## Rattus norvegicus Ddost, Dolichyl-diphosphooligosaccharide--protein glycosyltransferase 48 kDa subunit [Q641Y0]

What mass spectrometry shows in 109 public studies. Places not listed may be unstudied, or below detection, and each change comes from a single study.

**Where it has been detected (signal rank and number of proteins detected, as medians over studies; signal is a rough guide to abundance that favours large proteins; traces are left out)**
  submandibular gland — rank 82 of 4700 (1 study)
  prostate — rank 83 of 3900 (1 study)
  Sertoli cells — rank 150 of 4400 (1 study)
  oligodendrocyte precursor cells — rank 140 of 3400 (1 study)
  spermatocytes — rank 180 of 4300 (1 study)
  spermatids — rank 200 of 4200 (1 study)
  bone marrow mesenchymal stromal cells — rank 280 of 7300 (1 study)
  R28 cells — rank 270 of 4200 (1 study)
  periodontal ligament — rank 61 of 190 (1 study)
  cardiac fibroblasts — rank 250 of 2800 (1 study)
  ovary — rank 240 of 2400 (1 study)
  INS-1E cells — rank 400 of 6300 (2 studies, 310 to 480)
  biotube graft — rank 200 of 1600 (1 study)
  RCS cells — rank 300 of 3400 (1 study)
  liver — rank 290 of 3000 (14 studies, middle half 230 to 340)
  testis — rank 330 of 3000 (4 studies, 320 to 470)
  cultured neuronal cells — rank 480 of 6300 (1 study)
  liver microtissues — rank 190 of 880 (1 study)
  primary hepatocytes — rank 290 of 2200 (1 study)
  lung — rank 460 of 5100 (3 studies, 330 to 480)
  atrial cardiomyocytes — rank 450 of 4400 (1 study)
  INS-1 cells — rank 490 of 5000 (1 study)
  INS-1 832/13 cells — rank 400 of 3200 (1 study)
  NR8383 cells — rank 440 of 3700 (2 studies, 300 to 580)
  trigeminal ganglion — rank 500 of 4800 (1 study)
  astrocytes — rank 350 of 2200 (2 studies)
  tendon — rank 110 of 220 (1 study)
  primitive heart tube — rank 640 of 7100 (1 study)
  heart primordium — rank 640 of 7200 (1 study)
  NR8383 macrophages — rank 320 of 1300 (1 study)
  cardiomyocyte-neuron co-culture — rank 450 of 2500 (1 study)
  PC12 cells — rank 540 of 3600 (1 study)
  C6 cells — rank 300 of 1100 (2 studies, 230 to 380)
  thymus — rank 610 of 3800 (1 study)
  kidney — rank 650 of 4000 (6 studies, 600 to 790)
  cortical neurons — rank 640 of 3300 (2 studies, 340 to 950)
  cerebellum molecular layer — rank 830 of 5100 (1 study)
  spleen — rank 600 of 2600 (1 study)
  cerebellar white matter — rank 830 of 4900 (1 study)
  glomerulus — rank 930 of 6200 (1 study)
  skeletal muscle — rank 620 of 2600 (2 studies, 590 to 650)
  colon — rank 530 of 1800 (1 study)
  left atrium — rank 960 of 5600 (1 study)
  neurointermediate lobe of pituitary — rank 1100 of 7400 (2 studies, 910 to 1400)
  cochlea — rank 600 of 2000 (1 study)
  kidney tubules — rank 1000 of 5900 (1 study)
  heart ventricle — rank 620 of 2100 (1 study)
  cardiomyocytes — rank 800 of 3500 (4 studies, 360 to 2300)
  spinal cord — rank 1000 of 5500 (4 studies, 160 to 1500)
  skin — rank 390 of 780 (1 study)
  medial amygdala — rank 970 of 4500 (1 study)
  left ventricle — rank 1100 of 5400 (1 study)
  right atrium — rank 1100 of 5700 (1 study)
  right ventricle — rank 1200 of 5300 (1 study)
  brain — rank 940 of 3200 (9 studies, middle half 890 to 1300)
  heart — rank 1100 of 4300 (8 studies, middle half 980 to 1200)
  tibialis anterior muscle — rank 440 of 640 (1 study)
  ependymal cells — rank 620 of 1100 (1 study)
  lateral septum — rank 1200 of 3800 (1 study)
  blood — rank 750 of 1400 (1 study)
  heart left ventricle — rank 1300 of 3300 (4 studies, 840 to 2000)
  hippocampus — rank 1600 of 4600 (8 studies, middle half 1500 to 1800)
  muscle — rank 930 of 1400 (1 study)
  frontal cortex — rank 1900 of 5800 (2 studies, 1500 to 2300)
  spinal dorsal horn — rank 1100 of 1700 (1 study)
  medial prefrontal cortex — rank 1800 of 4500 (1 study)
  neocortex — rank 1600 of 3300 (1 study)
  nucleus accumbens — rank 2900 of 5900 (2 studies, 2500 to 3200)
  cerebral cortex — rank 2600 of 3900 (1 study)

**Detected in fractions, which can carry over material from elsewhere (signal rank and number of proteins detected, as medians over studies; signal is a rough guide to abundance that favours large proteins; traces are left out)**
  INS-1E cells, membranes — rank 130 of 9300 (1 study)
  spermatids, manchette — rank 110 of 1700 (1 study)
  liver, microsomes — rank 230 of 5400 (1 study)
  INS-1E cells, nucleus — rank 560 of 9300 (1 study)
  cultured neurons, membranes — rank 360 of 2300 (1 study)
  cardiomyocytes, membranes and myofilaments — rank 350 of 1500 (1 study)
  right ventricle, mitochondria — rank 450 of 2500 (1 study)
  prefrontal cortex, synaptosomes — rank 430 of 1800 (1 study)
  hippocampus, synaptoneurosomes — rank 810 of 3800 (1 study)
  frontal cortex, synaptosomes — rank 1500 of 6700 (1 study)
  L6 myoblasts, membranes — rank 1500 of 6200 (1 study)

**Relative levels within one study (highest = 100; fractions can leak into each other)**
  liver 100, testis 55, lung 35, kidney 31, down to heart 11
  liver 100, testis 74, kidney 40, brain 29
  fractions of INS-1E cells: membranes 100, whole 40, nucleus 35, cytoplasm 1

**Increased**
  angiotumoroid (tumor cells plus microvascular fragments) vs tumor cell spheroid — angiotumoroids of primary rat breast tumor cells co-cultured with adipose-derived microvascular fragments in low-attachment culture vs spheroids of primary rat breast tumor cells grown in low-attachment culture — 1.6× (n=4)
  MCAO with 14 days reperfusion vs sham — right cerebral cortex of adult rats — 1.8× (n=4)
  myocardial infarction vs sham operation, 15 days after operation — heart tissue of rats — quantified only in MI day 15 (n=3)

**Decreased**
  3 days of differentiation vs undifferentiated myoblasts — membrane-enriched fraction of rat L6 myoblast cell line differentiated into myotubes — 1.4× (n=3)
  7-day myotubes vs undifferentiated myoblasts — membrane-enriched fraction of rat L6 myoblast cell line differentiated into myotubes — 1.9× (n=3)

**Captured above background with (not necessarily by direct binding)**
  PDE2A2-mCherry pull-down vs mCherry alone — RFP-Trap pull-downs from neonatal rat ventricular myocytes — 4.5× (n=3)
  PDE3A1-mCherry pull-down vs mCherry alone — RFP-Trap pull-downs from neonatal rat ventricular myocytes — 4.9× (n=3)

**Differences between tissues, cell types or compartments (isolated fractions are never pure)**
  brain vs liver — Rattus norvegicus — 3.4× lower (n=3)
  defect callus with scaffold vs contralateral bone, diabetic rats, 21 days — femoral bone tissue of rats — 1.5× lower (n=4)
  cytoplasm vs total lysate — Rattus norvegicus INS-1E cells — 110× lower (n=3)
  membrane fraction vs total lysate — Rattus norvegicus INS-1E cells — 2× higher (n=3)
  kidney vs liver — Rattus norvegicus — 2.5× lower (n=3)
  liver vs brain — Rattus norvegicus — 4.9× higher (n=8, technical repeats)
  skeletal muscle vs liver, both fresh frozen — Rattus norvegicus — 8.3× lower (n=4)
  skeletal muscle vs heart — Rattus norvegicus — 2.2× higher (n=8, technical repeats)
  testis vs liver, both fresh frozen — Rattus norvegicus — 2.3× lower (n=4)